Title: Timm10b Mitochondrial import inner membrane translocase subunit Tim10 B in Rattus norvegicus

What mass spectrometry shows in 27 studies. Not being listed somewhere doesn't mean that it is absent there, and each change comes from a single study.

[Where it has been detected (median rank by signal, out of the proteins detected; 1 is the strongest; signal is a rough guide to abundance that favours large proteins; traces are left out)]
  medial prefrontal cortex	rank 1500 of 4500 (1 study)
  visual cortex	rank 1000 of 1900 (1 study)
  kidney tubules	rank 2200 of 5900 (1 study)
  heart ventricle	rank 1400 of 2100 (1 study)
  cardiomyocytes	rank 1900 of 4000 (1 study)
  glomerulus	rank 2500 of 6200 (1 study)
  atrial cardiomyocytes	rank 2200 of 4400 (1 study)
  nucleus accumbens	rank 2300 of 4600 (1 study)
  heart	rank 2300 of 4500 (6 studies, 1000 to 3600)
  heart left ventricle	rank 2100 of 3300 (1 study)
  spermatocytes	rank 2400 of 4300 (1 study)
  left ventricle	rank 2900 of 5400 (1 study)
  right ventricle	rank 2900 of 5300 (1 study)
  Sertoli cells	rank 2800 of 4400 (1 study)
  left atrium	rank 3300 of 5600 (1 study)
  cerebellar white matter	rank 3100 of 4900 (1 study)
  kidney	rank 4000 of 7600 (2 studies, 3100 to 4900)
  brain	rank 3500 of 5700 (2 studies, 2200 to 4800)
  right atrium	rank 3500 of 5700 (1 study)
  hippocampus	rank 4300 of 8000 (3 studies, 2000 to 5000)
  spinal cord	rank 4300 of 6700 (2 studies, 3700 to 4900)
  neurointermediate lobe of pituitary	rank 4600 of 6800 (1 study)

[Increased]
  angiotumoroid (tumor cells plus microvascular fragments) vs tumor cell spheroid [angiotumoroids of primary rat breast tumor cells co-cultured with adipose-derived microvascular fragments in low-attachment culture vs spheroids of primary rat breast tumor cells grown in low-attachment culture]: 1.9-fold (n=4)
  angiotumoroid (tumor cells plus microvascular fragments) vs microvascular fragment spheroid [angiotumoroids of primary rat breast tumor cells co-cultured with adipose-derived microvascular fragments in low-attachment culture vs spheroids of rat adipose-derived microvascular fragments grown in low-attachment culture]: 1.6-fold (n=4)
  3 days of differentiation vs undifferentiated myoblasts [membrane-enriched fraction of rat L6 myoblast cell line differentiated into myotubes]: 1.4-fold (n=3)
  7-day myotubes vs undifferentiated myoblasts [membrane-enriched fraction of rat L6 myoblast cell line differentiated into myotubes]: 1.4-fold (n=3)

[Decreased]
  Tbx18 transduction vs GFP transduction [neonatal rat ventricular myocytes in culture]: 1.3-fold (n=5)